# 11-beta-hydroxysteroid dehydrogenase-like 5 (HSD5), Arabidopsis thaliana

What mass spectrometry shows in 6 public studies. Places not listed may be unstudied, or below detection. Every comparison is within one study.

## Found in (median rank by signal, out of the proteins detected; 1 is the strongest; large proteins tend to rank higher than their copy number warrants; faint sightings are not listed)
seed [no. 310 of 1400 (3 studies, 49 to 760)]
dry seed [no. 480 of 2800 (1 study)]

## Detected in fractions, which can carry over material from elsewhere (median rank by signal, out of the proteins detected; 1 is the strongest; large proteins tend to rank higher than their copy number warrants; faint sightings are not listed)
seed, monosomes [no. 92 of 6300 (1 study)]
seed, polysomes [no. 180 of 5300 (1 study)]

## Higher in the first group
seeds of Arabidopsis thaliana accession Cvi-0 vs seeds of Arabidopsis thaliana accession Col-0; Cvi-0 vs Col-0, imbibed seeds, monosomal fraction: 6.9× (n=3)
seeds of Arabidopsis thaliana accession Cvi-0 vs seeds of Arabidopsis thaliana accession Col-0; Cvi-0 vs Col-0, imbibed seeds, polysomal fraction: 5.4× (n=3)

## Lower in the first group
seeds of Arabidopsis thaliana Col-0; 48 h vs 26 h after imbibition: 3.5× (n=3)
3-day-old Arabidopsis thaliana seedlings; bpg2 mutant with heterozygous uS10c deletion vs wild type: 1.8× (n=3)